Protein YSC84 (YSC84), Saccharomyces cerevisiae [P32793]

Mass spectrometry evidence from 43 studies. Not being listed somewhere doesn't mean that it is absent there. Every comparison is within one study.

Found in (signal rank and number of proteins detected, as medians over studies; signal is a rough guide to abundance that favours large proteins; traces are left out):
- cultured cells  no. 1500 of 3800 (33 studies, middle half 1300 to 2100)
- colonies  no. 1600 of 2500 (1 study)
- meiotic cells  no. 1800 of 2600 (1 study)

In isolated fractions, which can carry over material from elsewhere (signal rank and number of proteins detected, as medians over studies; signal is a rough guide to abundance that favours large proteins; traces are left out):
- cultured cells, mitochondria  no. 1100 of 4100 (1 study)

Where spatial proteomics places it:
- actin-associated  yeast cells
- actin cytoskeleton  yeast cells

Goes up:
- wild-type Saccharomyces cerevisiae cells grown in SCD medium; tunicamycin (4 h) vs untreated: 5.5× (n=4)
- wild-type Saccharomyces cerevisiae cells grown in SCD medium; tunicamycin (4 h) vs untreated, in rpn4 deletion cells: 2.9× (n=4)
- soluble fraction of Saccharomyces cerevisiae cultures; 37 °C for 30 min vs 25 °C: 1.9× (n=6)
- soluble fraction of Saccharomyces cerevisiae cultures; 42 °C for 30 min vs 25 °C: 1.8× (n=6)
- Saccharomyces cerevisiae chemostat cultures at dilution rate 0.2 per hour; nitrogen limitation (C/N 30) vs carbon limitation: 1.6× (n=2)
- Saccharomyces cerevisiae chemostat cultures at dilution rate 0.2 per hour; nitrogen limitation (C/N 50) vs carbon limitation: 1.9× (n=2)
- Saccharomyces cerevisiae chemostat cultures at dilution rate 0.2 per hour; nitrogen limitation (C/N 115) vs carbon limitation: 2× (n=2)
- Saccharomyces cerevisiae cells grown in synthetic complete glucose medium; ups1Δ vs wild type: 1.7× (n=4)
- Saccharomyces cerevisiae cells; 37 °C for 60 min vs 25 °C, Hsf1-depleted Msn2/4-deleted cells: 3.9× (n=3)
- diploid SK1 budding yeast cells; 5 h vs 0 h in sporulation medium: 1.9× (n=3)
- Saccharomyces cerevisiae BY4741 cells; 2 h glycerol at 37°C vs glucose, wild type: 1.5× (n=4)
- whole-cell homogenate of Saccharomyces cerevisiae (strain SSY122) cells grown in SCD medium; 2 ug/ml tunicamycin (3 h) vs untreated: quantified only in tunicamycin (n=3)
- mitochondria isolated from Saccharomyces cerevisiae YPH499 cells; 37 °C vs 23 °C in wild type: 1.7× (n=4)

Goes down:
- Saccharomyces cerevisiae cells; 2 h recovery vs YPE growth, wild type: 1.9× (n=3)

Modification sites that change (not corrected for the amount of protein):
- S274 phosphorylation (P32793): Saccharomyces cerevisiae BY4741 cells; starvation vs exponential growth: 1.9× lower (n=2)
- S277 phosphorylation (P32793): Saccharomyces cerevisiae cells grown in synthetic dextrose complete medium; rapamycin for 1 h vs untreated, in npr1 deletion cells: 2.2× higher (n=3)
- S301 phosphorylation (P32793): Saccharomyces cerevisiae BY4741 cells; starvation vs exponential growth: 1.7× lower (n=2)
- S311 phosphorylation (P32793): Saccharomyces cerevisiae wild-type cells grown in synthetic dextrose complete medium; nitrogen starvation vs exponential growth, wild type: 1.9× higher (n=6)
- S311 phosphorylation (P32793): Saccharomyces cerevisiae BY4741 cells; starvation vs exponential growth: 4.3× lower (n=2)
- S374 phosphorylation (P32793): Saccharomyces cerevisiae cells grown in SD medium; heat shock vs exponential growth, both untreated: 2.9× higher (n=3)
- S386 phosphorylation (P32793): Saccharomyces cerevisiae cells grown in SD medium; 8 days of starvation vs exponential growth, both untreated: quantified only in day 8 untreated (n=3)
- T334 phosphorylation (P32793): Saccharomyces cerevisiae wild-type cells grown in synthetic dextrose complete medium; nitrogen starvation vs exponential growth, wild type: 2.2× lower (n=6)